PA4218 (Probable transporter), Pseudomonas aeruginosa

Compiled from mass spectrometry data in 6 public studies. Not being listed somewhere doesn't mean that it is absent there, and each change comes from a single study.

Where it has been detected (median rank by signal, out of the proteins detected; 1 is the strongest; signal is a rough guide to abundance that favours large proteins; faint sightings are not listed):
- cultured cells  #1100 of 2800 (5 studies, 640 to 1900)

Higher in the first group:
- carbenicillin (4 h) vs untreated 4 h control [Pseudomonas aeruginosa clinical isolate LESB58 grown in cation-adjusted Mueller-Hinton broth]: 1.9-fold (n=4)

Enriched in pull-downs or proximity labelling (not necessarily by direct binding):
- heme probe IW02 vs DMSO [probe-labelled, biotin-enriched proteins from Pseudomonas aeruginosa PAO1 cells]: 2.5-fold (n=4)